== TGGT1_313230 (eukaryotic initiation factor-2, alpha subunit) in Toxoplasma gondii ==

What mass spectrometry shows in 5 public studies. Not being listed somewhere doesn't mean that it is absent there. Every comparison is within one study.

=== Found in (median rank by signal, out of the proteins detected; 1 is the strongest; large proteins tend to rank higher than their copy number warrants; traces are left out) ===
tachyzoites; no. 310 of 4400 (3 studies, 230 to 320)
cultured cells; no. 330 of 2600 (1 study)

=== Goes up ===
Toxoplasma gondii infection vs uninfected — cultured human cells — quantified only in infected (n=6)